Importin subunit alpha (KPNA1), Sus scrofa

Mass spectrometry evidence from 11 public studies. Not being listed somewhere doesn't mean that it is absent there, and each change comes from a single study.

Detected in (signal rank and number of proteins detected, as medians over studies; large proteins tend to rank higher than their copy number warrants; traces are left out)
- heart left ventricle | rank 1300 of 3500 (1 study)
- skeletal muscle | rank 1200 of 3000 (1 study)
- cecum | rank 2000 of 3500 (1 study)
- longissimus dorsi muscle | rank 2600 of 5100 (1 study)
- endometrium | rank 2900 of 5100 (1 study)
- granulosa cells | rank 2500 of 3700 (2 studies, 2100 to 2900)
- liver | rank 3000 of 5600 (1 study)
- right ventricle | rank 3500 of 5000 (1 study)
- lung | rank 3900 of 6100 (1 study)
- left atrium | rank 3600 of 5200 (1 study)
- pancreas | rank 3900 of 6000 (1 study)

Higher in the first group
- 6 months vs 0 months old, large-body Lijiang pigs, in longissimus dorsi muscle of large-body Lijiang pigs: 2.4× (n=3)
- 6 months vs 0 months old, small-body Lijiang pigs, in longissimus dorsi muscle of small-body Lijiang pigs: 2.4× (n=3)